TG 20:2_38:3

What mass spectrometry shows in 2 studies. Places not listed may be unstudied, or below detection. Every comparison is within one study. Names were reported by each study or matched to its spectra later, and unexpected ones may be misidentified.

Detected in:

- liver (Mus musculus)  1 study
- liver tumor (Mus musculus)  1 study

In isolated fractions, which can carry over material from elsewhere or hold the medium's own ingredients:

- SH-SY5Y cells, endolysosomes (Homo sapiens)  1 study

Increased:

- high fat diet vs control diet, both PBS injected [liver of adult male C57BL/6N mice]: 6.6-fold (n=4)